Title: Leishmania donovani LDBPK_201130 (Uncharacterized protein) [E9BER2]

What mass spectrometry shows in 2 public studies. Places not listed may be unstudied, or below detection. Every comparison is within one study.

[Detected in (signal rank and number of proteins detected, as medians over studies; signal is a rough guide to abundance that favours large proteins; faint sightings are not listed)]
  axenic amastigotes: no. 550 of 2500 (1 study)
  cultured cells: no. 2000 of 5800 (2 studies, 1900 to 2200)

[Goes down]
  Leishmania donovani ornithine decarboxylase deletion (del-odc) promastigotes | 48 h putrescine starvation vs putrescine-supplemented 0 h | 1.4x (n=3)